# GK2 (Glycerol kinase 2) in Homo sapiens [Q14410]

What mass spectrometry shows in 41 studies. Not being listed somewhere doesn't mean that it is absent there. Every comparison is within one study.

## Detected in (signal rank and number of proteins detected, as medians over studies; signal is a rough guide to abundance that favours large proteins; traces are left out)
* sperm | no. 160 of 2600 (9 studies, middle half 100 to 180)
* semen | no. 450 of 1800 (1 study)
* testis | no. 1200 of 5700 (1 study)
* HepG2 cells | no. 2000 of 6200 (7 studies, 1200 to 5100)
* jejunal enterocytes | no. 2300 of 6200 (1 study)
* kidney | no. 1600 of 2600 (2 studies, 1400 to 1800)
* jejunal mucosa | no. 2600 of 6400 (1 study)
* frontal cortex | no. 2000 of 3700 (1 study)
* kidney cortex | no. 1900 of 3100 (1 study)
* kidney tubulointerstitium | no. 2900 of 6800 (1 study)
* occipital cortex | no. 2200 of 3800 (1 study)
* temporal lobe | no. 2500 of 3800 (1 study)
* microglia | no. 3400 of 7200 (1 study)
* MKL-1 cells (Homo sapiens with Merkel cell polyomavirus) | no. 2700 of 3900 (1 study)
* brain organoids (Homo sapiens with Oropouche virus) | no. 3100 of 5200 (1 study)
* HepAD38 cells | no. 2900 of 4400 (1 study)
* iPSC-derived astrocytes | no. 3200 of 5200 (1 study)
* Huh7 cells | no. 4100 of 8700 (2 studies, 3500 to 4700)
* hippocampal graft (Homo sapiens with Mus musculus) | no. 4600 of 7600 (1 study)
* choroid plexus organoids | no. 4300 of 6300 (1 study)
* Huh7 cells (Homo sapiens with Severe acute respiratory syndrome coronavirus 2) | no. 4800 of 7600 (1 study)
* OPM-2 cells | no. 5700 of 8100 (1 study)

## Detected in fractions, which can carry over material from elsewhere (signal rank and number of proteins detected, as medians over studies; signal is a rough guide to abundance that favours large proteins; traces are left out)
* HEK293 cells, mitochondria | no. 730 of 4200 (1 study)

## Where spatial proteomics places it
* mitochondrion | NCI-H727 cells

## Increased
* diclofenac plus interleukin-6 vs interleukin-6 alone [human HepG2 hepatoma cells]: 1.7× (n=3)
* 10 µM TBBPA vs DMSO (8 days) [in vitro differentiated human SGBS adipocytes]: 2× (n=4)
* 10 µM TCBPA vs DMSO (8 days) [in vitro differentiated human SGBS adipocytes]: 2.1× (n=4)

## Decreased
* 20 µM E2 vs untreated [human BT474 breast cancer cells]: 3.2× (n=4)
* PSTK knockout vs wild type, both treated with BSO [human HT-1080 cells]: quantified only in wild type + BSO (n=5)
* squamous cell carcinoma vs adenocarcinoma [early-stage non-small cell lung cancer tumours]: 1.3× (n=32)

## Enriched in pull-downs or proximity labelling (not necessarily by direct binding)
* FLAG-TOM20 pull-down vs control pull-down [anti-FLAG pull-downs of mitochondria from human HEK293 Flp-In T-REx cells]: 2.3× (n=4)